Clostridioides difficile Aspartokinase (lysC)

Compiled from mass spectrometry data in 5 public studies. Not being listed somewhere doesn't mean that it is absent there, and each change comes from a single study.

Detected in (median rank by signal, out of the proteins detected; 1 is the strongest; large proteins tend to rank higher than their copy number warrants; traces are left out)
- cultured cells; rank 530 of 1600 (3 studies, 490 to 1000)
- spores; rank 470 of 1100 (1 study)
- cultured cells (Clostridioides difficile with Agathobacter rectalis); rank 780 of 1700 (1 study)

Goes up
- co-culture with Bifidobacterium longum (separated by transwell membrane, 10 h) vs monoculture — Clostridioides difficile ATCC 9689 cells grown in RCM medium in a transwell bottom chamber — 2.3x (n=4)